**Bos taurus PTTG1IP (PTTG1 interacting protein)**

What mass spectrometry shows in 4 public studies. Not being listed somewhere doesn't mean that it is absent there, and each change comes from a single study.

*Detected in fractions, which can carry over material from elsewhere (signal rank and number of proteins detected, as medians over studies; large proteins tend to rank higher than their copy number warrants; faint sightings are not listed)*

- seminal plasma, extracellular vesicles	#71 of 1800 (1 study)
- blood serum, filter-retained particles	#110 of 1100 (1 study)
- uterine fluid, extracellular vesicles	#430 of 2100 (1 study)

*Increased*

- DPPA3 mRNA transfection vs control [bovine endometrial epithelial cells in culture]: 2.3× (n=3)